# Metabolites in uterine fluid of healthy Holstein cows at calving

Uterine fluid was collected within 24 hours of calving from Holstein dairy cows that stayed free of metritis, a postpartum bacterial infection of the uterus. Fluid was recovered by flushing the uterus with 50 mL of sterile saline, so absolute concentrations are diluted and vary with how much fluid was retrieved. Small polar metabolites, fatty acids and sterols were measured by untargeted gas chromatography–time-of-flight mass spectrometry.

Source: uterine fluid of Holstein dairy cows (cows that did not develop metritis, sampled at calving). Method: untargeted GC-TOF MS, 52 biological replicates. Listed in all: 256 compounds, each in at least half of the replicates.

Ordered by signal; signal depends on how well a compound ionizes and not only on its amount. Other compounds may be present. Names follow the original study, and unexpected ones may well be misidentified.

  Alanine
  Urea
  Lactic acid
  Phosphate
  Leucine
  Cholesterol
  Pyroglutamic acid
  Stearic acid
  Valine
  Isoleucine
  Proline
  Glycine
  Glycerol
  Lactose
  3-Hydroxybutyric acid
  Ornithine
  Glutamic acid
  Tyrosine
  Cellobiose
  Glucose
  Ethanolamine
  Creatinine
  Phenylalanine
  2-Aminobutyric acid
  Putrescine
  Elaidic acid
  Aspartic acid
  Uracil
  Sorbitol
  2-Hydroxybutyric acid
  Ribose
  Citric acid
  myo-Inositol
  Histidine
  Tryptophan
  Methionine
  trans-4-Hydroxyproline
  Uric acid
  Glutamine
  Palmitic acid
  2-Ketoisocaproic acid
  Serine
  Dihydroxyacetone
  Pyruvic acid
  Benzoic acid
  Lysine
  Itaconic acid
  Glycerol 3-phosphate
  Isopentadecanoic acid
  Methionine sulfoxide
  Allantoic acid
  2-Oxobutanoic acid
  Citrulline
  Mannose
  Hippuric acid
  Malic acid
  beta-Alanine
  Glyceric acid
  Phenaceturic acid
  Arachidonic acid
  Heptadecanoic acid
  Fructose
  15-Methylhexadecanoic acid
  Lauric acid
  Pseudouridine
  Undecanoic acid
  Xylitol
  Pentadecanoic acid
  Fumaric acid
  Erythritol
  5-Aminovaleric acid
  Threonine
  Ribitol
  Sarcosine
  Cysteine
  Phosphoethanolamine
  1,5-Anhydroglucitol
  Arachidic acid
  Lyxitol
  Glucose 6-phosphate
  Xylulose
  MG 16:0
  Hydrocinnamic acid
  2-Hydroxyvaleric acid
  Norvaline
  Glycerol 3-galactoside
  Succinic acid
  Linoleic acid
  Nicotinamide
  Glycolic acid
  Asparagine
  MG 18:1
  4-Hydroxybutyric acid
  Xylose
  2-Oxoadipic acid
  2-Pyrrolidinone
  Fructose 6-phosphate
  Behenic acid
  2-Ketoisovaleric acid
  Fucose
  2-Oxoglutaric acid
  Aminomalonic acid
  Isothreonic acid
  Batyl alcohol
  3-Hydroxypropionic acid
  Trehalose
  p-Coumaric acid
  Cystine
  alpha-Tocopherol
  Oxalic acid
  Tryptophol
  2-Hydroxyhexanoic acid
  Maltose
  Myristic acid
  Guanidoacetic acid
  N-Acetylornithine
  Ala-Ala
  3-Ureidopropionic acid
  Cytidine
  Lignoceric acid
  2-Aminoadipic acid
  Myristoleic acid
  Parabanic acid
  3-Aminoisobutyric acid
  Isocitric acid
  Succinic semialdehyde
  3-Aminoglutaric acid
  Adipic acid
  Sphingosine
  4-Aminobutyric acid
  Threonic acid
  2-Hydroxyglutaric acid
  Piperidone
  Glycyl-Tyrosine
  Thymine
  Docosahexaenoic acid
  3-Phosphoglyceric acid
  4-Hydroxyphenyllactic acid
  Thymidine
  Nonadecanoic acid
  Inositol 4-phosphate
  Pyrophosphate
  Gluconic acid
  MG 18:0
  Shikimic acid
  Gly-Pro
  Indole-3-propionic acid
  Oleic acid
  Sophorose
  N-Acetylglycine
  Xanthine
  Lactitol
  Glucose 1-phosphate
  Pimelic acid
  Glycerol 2-phosphate
  2-Hydroxy-2-methylbutanoic acid
  Taurine
  Threitol
  Cholic acid
  Uridine
  Octadecanol
  Phenylethylamine
  3-Phenyllactic acid
  Indoxyl sulfate
  Phenylacetic acid
  Cysteinylglycine
  Pyrrole-2-carboxylic acid
  Hypoxanthine
  Spermidine
  Isoleucyl-isoleucine
  2,5-Dihydroxypyrazine
  2-Methylglyceric acid
  Squalene
  N6,N6,N6-Trimethyllysine
  N-Acetylgalactosamine
  Phosphoenolpyruvic acid
  Picolinic acid
  Indole-3-lactic acid
  N-Acetylmannosamine
  5-Hydroxynorvaline
  Hydroxycarbamate
  Lyxose
  5,6-Dihydrouracil
  beta-Sitosterol
  3-(4-Hydroxyphenyl)propionic acid
  2-Deoxytetronic acid
  2-Deoxypentitol
  Isoribose
  Palmitoleic acid
  Adenine
  Ribose 5-phosphate
  Galactinol
  Lactobionic acid
  Pentitol
  Nicotinic acid
  Lactamide
  Fructose 1-phosphate
  Phytanic acid
  Kynurenine
  Hexacosanoic acid
  Ribonic acid
  Pipecolic acid
  Glutaric acid
  Gentiobiose
  Glucaric acid
  AMP
  Aconitic acid
  4-Hydroxyphenylacetic acid
  p-Tolyl glucuronide
  1-Hexadecanol
  Citramalic acid
  Sucrose
  Melibiose
  Cytosine
  Mevalonic acid
  Homoserine
  5-Methoxytryptamine
  Tagatose
  Ribulose 5-phosphate
  Adenosine
  Pantothenic acid
  N-Acetylaspartic acid
  N-Carbamoylaspartic acid
  Dehydroabietic acid
  Ciliatine
  Serotonin
  Erythrose
  Indole-3-acetic acid
  Orotic acid
  UDP-N-acetylglucosamine
  2,6-Diaminopimelic acid
  Gondoic acid
  3-Hydroxypalmitic acid
  2,8-Dihydroxyquinoline
  Catechol
  Inosine
  3-Hydroxy-3-methylglutaric acid
  Phosphoserine
  Xanthosine
  Urocanic acid
  Tyrosol
  O-Acetylserine
  Methylmaleic acid
  Deoxycholic acid
  Ethanol phosphate
  Maltotriose
  Lithocholic acid
  Malonic acid
  Quinolinic acid
  Galactose 6-phosphate
  Deoxyguanosine
  Guanine
  Guanosine
  Mannose 6-phosphate
  Cholestenone
  Lanosterol

The most intense signals are common products of protein breakdown and energy metabolism, including free amino acids such as alanine, leucine and valine, along with urea, lactate and phosphate.